**Plasma amino acids in BALB/c mice with and without CT26 colon tumours**

Untreated BALB/c mice carrying subcutaneous CT26 colon carcinoma are compared with mice that had no tumour. Both groups were sampled when the tumours had grown large, about three weeks after implantation. Plasma amino acids and biogenic amines were measured by targeted mass spectrometry.

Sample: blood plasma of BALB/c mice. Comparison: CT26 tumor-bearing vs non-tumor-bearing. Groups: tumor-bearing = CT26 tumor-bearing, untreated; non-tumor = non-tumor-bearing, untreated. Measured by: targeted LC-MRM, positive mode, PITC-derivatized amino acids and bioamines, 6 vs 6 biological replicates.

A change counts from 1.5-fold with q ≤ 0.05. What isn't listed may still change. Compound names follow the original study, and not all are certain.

Of 21 compounds tested, 2 were higher and 1 lower in “tumor-bearing” than in “non-tumor”.

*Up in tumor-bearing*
Compound,Fold change,Consistent replicates
Aspartic acid,2.2x,6/6
Arginine,1.5x,6/6

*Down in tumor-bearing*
Molecule,Fold change,Consistent replicates
Tyrosine,1.9x,6/6

Plasma of tumour-bearing mice has more aspartic acid and arginine and less tyrosine.